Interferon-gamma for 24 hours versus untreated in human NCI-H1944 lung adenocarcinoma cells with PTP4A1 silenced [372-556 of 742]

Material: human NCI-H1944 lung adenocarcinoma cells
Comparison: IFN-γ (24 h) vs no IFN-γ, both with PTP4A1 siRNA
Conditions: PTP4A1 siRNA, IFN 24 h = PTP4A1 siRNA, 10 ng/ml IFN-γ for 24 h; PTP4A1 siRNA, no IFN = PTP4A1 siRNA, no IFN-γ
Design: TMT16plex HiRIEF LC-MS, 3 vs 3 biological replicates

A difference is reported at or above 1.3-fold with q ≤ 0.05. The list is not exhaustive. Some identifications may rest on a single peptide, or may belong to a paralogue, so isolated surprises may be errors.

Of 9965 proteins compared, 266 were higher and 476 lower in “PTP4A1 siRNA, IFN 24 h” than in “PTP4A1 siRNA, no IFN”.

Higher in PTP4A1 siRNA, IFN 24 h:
symbol,factor,consistent_replicates,q
ERAP1,1.4×,3/3,0.0001
CCDC110,1.4×,3/3,0.04
TNC,1.4×,3/3,0.0003
FAS,1.4×,3/3,0.0001
FYTTD1,1.4×,3/3,0.0006
BAZ1A,1.4×,3/3,0.0003
SAMD9,1.4×,3/3,0.0002
HK2,1.4×,3/3,0.002
SLC38A2,1.4×,3/3,0.006
FAM117B,1.4×,3/3,0.001
DENND4A,1.4×,3/3,0.0001
GSDMD,1.4×,3/3,0.0001
PPFIBP2,1.4×,3/3,0.009
TGM2,1.4×,3/3,0.0002
COQ8B,1.4×,3/3,0.0002
NNMT,1.4×,3/3,0.0002
NFIX,1.4×,3/3,0.0002
DNTTIP1,1.4×,3/3,0.0006
NFIL3,1.4×,3/3,0.0002
TRIM38,1.4×,3/3,0.005
AMER1,1.4×,3/3,0.002
HNF4G,1.4×,3/3,0.0002
VEGFA,1.4×,3/3,0.02
FBXO6,1.4×,3/3,0.002
TET1,1.4×,3/3,0.0009
PIK3AP1,1.4×,3/3,0.0003
TAPBP,1.4×,3/3,0.002
C15orf48,1.4×,3/3,0.001
GTPBP1,1.4×,3/3,0.0004
RNF114,1.4×,3/3,0.0003
MB21D2,1.4×,3/3,0.0002
DOCK4,1.4×,3/3,0.0003
PARP9,1.4×,3/3,0.0002
USP42,1.4×,3/3,0.0002
TXNIP,1.4×,3/3,0.002
EPB41L2,1.4×,3/3,0.0003
KCNJ2,1.4×,3/3,0.002
NMI,1.4×,3/3,0.0003
PCDH7,1.4×,3/3,0.002
MAX,1.4×,3/3,0.0006
KDM7A,1.4×,3/3,0.001
KLHL24,1.4×,3/3,0.01
SESN2,1.4×,3/3,0.001
ITPKC,1.4×,3/3,0.0003
DNPEP,1.4×,3/3,0.0003
CCDC71L,1.3×,3/3,0.0003
ABCB1,1.3×,3/3,0.0003
SLC51A,1.3×,3/3,0.02
RFX5,1.3×,3/3,0.0004
PLCH1,1.3×,3/3,0.0007
NFKBIA,1.3×,3/3,0.0003
CRYBG1,1.3×,3/3,0.0005
IRF9,1.3×,3/3,0.0003
PLSCR1,1.3×,3/3,0.03
ANK2,1.3×,3/3,0.002
RHBDF2,1.3×,3/3,0.0003
GGT5,1.3×,3/3,0.001
STAT5A,1.3×,3/3,0.001
H3-4,1.3×,3/3,0.03
RIPK2,1.3×,3/3,0.0004
CADPS2,1.3×,3/3,0.002
SIX1,1.3×,3/3,0.007
MOV10,1.3×,3/3,0.0004
KDM6B,1.3×,3/3,0.0006
RBMXL1,1.3×,3/3,0.0006
JAK2,1.3×,3/3,0.002
TRIM15,1.3×,3/3,0.001
SLC25A28,1.3×,3/3,0.002
CBR3,1.3×,3/3,0.0007
LMTK2,1.3×,3/3,0.0007
MALT1,1.3×,3/3,0.003
GUK1,1.3×,3/3,0.003
ZEB2,1.3×,3/3,0.02
ZNF654,1.3×,3/3,0.0005
LIFR,1.3×,3/3,0.004
HLA-DMA,1.3×,3/3,0.002
BACH1,1.3×,3/3,0.0008
C5orf15,1.3×,3/3,0.003
P4HA1,1.3×,3/3,0.009
ADSS1,1.3×,3/3,0.02
ZNFX1,1.3×,3/3,0.0006

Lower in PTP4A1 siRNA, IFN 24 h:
symbol,factor,consistent_replicates,q
LRP11,1.5×,3/3,0.002
TOB1,1.5×,3/3,0.0004
FAM83D,1.5×,3/3,8e-05
AGT,1.5×,3/3,0.0004
IGFBP1,1.5×,3/3,0.001
NPTXR,1.5×,3/3,0.0002
SLC12A9,1.5×,3/3,9e-05
TNFRSF10D,1.5×,3/3,0.001
DAAM1,1.5×,3/3,0.0001
DNAJB5,1.5×,3/3,0.002
EGFL7,1.5×,3/3,0.02
AURKB,1.5×,3/3,9e-05
TPX2,1.5×,3/3,9e-05
HPS5,1.5×,3/3,8e-05
CLTRN,1.5×,3/3,0.0001
LRRC75A,1.5×,3/3,0.0004
QSOX1,1.5×,3/3,0.0002
CIBAR1,1.5×,3/3,0.001
GAS2L3,1.5×,3/3,0.0006
HSF2,1.5×,3/3,0.02
HTRA1,1.5×,3/3,0.003
CKAP2L,1.5×,3/3,0.0001
RNF141,1.5×,3/3,0.0002
AKIRIN1,1.5×,3/3,0.001
NRAP,1.5×,3/3,0.002
ELK3,1.5×,3/3,0.002
CDK4,1.5×,3/3,0.0003
CDCA7L,1.5×,3/3,0.0002
MYO10,1.5×,3/3,0.0001
PDZK1IP1,1.5×,3/3,0.003
LDB1,1.5×,3/3,0.0001
CCNB2,1.5×,3/3,0.0001
HPS3,1.5×,3/3,0.0002
CUEDC2,1.5×,3/3,0.0002
BTG3,1.5×,3/3,0.0004
SDCBP2,1.5×,3/3,0.0006
COL6A1,1.5×,3/3,0.0002
CC2D2A,1.5×,3/3,0.001
CFD,1.5×,3/3,0.01
UBE2S,1.5×,3/3,0.0002
SHROOM3,1.5×,3/3,0.0001
GDAP2,1.5×,3/3,0.0001
SGO1,1.5×,3/3,0.004
SRGN,1.5×,3/3,0.0001
CD320,1.5×,3/3,0.001
BBS2,1.4×,3/3,0.001
HOXB8,1.4×,3/3,0.001
AXL,1.4×,3/3,0.001
BFAR,1.4×,3/3,0.0006
ALAS1,1.4×,3/3,0.0001
LAMB2,1.4×,3/3,0.0003
BDNF,1.4×,3/3,0.02
STARD3,1.4×,3/3,0.0002
NRP2,1.4×,3/3,0.0002
FEM1A,1.4×,3/3,0.0003
HPS6,1.4×,3/3,0.0001
TCEAL4,1.4×,3/3,0.0009
TGFBR2,1.4×,3/3,0.0002
ZBTB38,1.4×,3/3,0.0001
ECT2,1.4×,3/3,0.0001
PRADC1,1.4×,3/3,0.004
INAVA,1.4×,3/3,0.0007
CYBA,1.4×,3/3,0.004
BUB1,1.4×,3/3,0.0001
MREG,1.4×,3/3,0.001
LAMC2,1.4×,3/3,0.0007
KCNN4,1.4×,3/3,0.002
PHLDA3,1.4×,3/3,0.0002
MMADHC,1.4×,3/3,0.0009
S100A2,1.4×,3/3,0.01
NID2,1.4×,3/3,0.001
SLC38A4,1.4×,3/3,0.003
EFNA1,1.4×,3/3,0.02
CFLAR,1.4×,3/3,0.008
CLU,1.4×,3/3,0.0004
OAZ2,1.4×,3/3,0.004
ZNF398,1.4×,3/3,0.01
RHOBTB3,1.4×,3/3,0.0005
RGS3,1.4×,3/3,0.0002
POLN,1.4×,3/3,0.001
MNS1,1.4×,3/3,0.04
LAMTOR5,1.4×,3/3,0.0008
ASB8,1.4×,3/3,0.007
HMMR,1.4×,3/3,0.0001
RNF6,1.4×,3/3,0.0002
SQLE,1.4×,3/3,0.0002
ZNF649,1.4×,3/3,0.02
RAB30,1.4×,3/3,0.006
C1RL,1.4×,3/3,0.0002
TTK,1.4×,3/3,0.0002
ADAM12,1.4×,3/3,0.001
MCOLN1,1.4×,3/3,0.004
LZTS3,1.4×,3/3,0.001
CDCA2,1.4×,3/3,0.0002
TMEM92,1.4×,3/3,0.001
ATXN7L2,1.4×,3/3,0.003
SPACA9,1.4×,3/3,0.0001
TGFBI,1.4×,3/3,0.0003
ETNK1,1.4×,3/3,0.0002
DYNC2I2,1.4×,3/3,0.003
SGK1,1.4×,3/3,0.0009
EHF,1.4×,3/3,0.0003
RNF167,1.4×,3/3,0.003
TFEB,1.4×,3/3,0.0005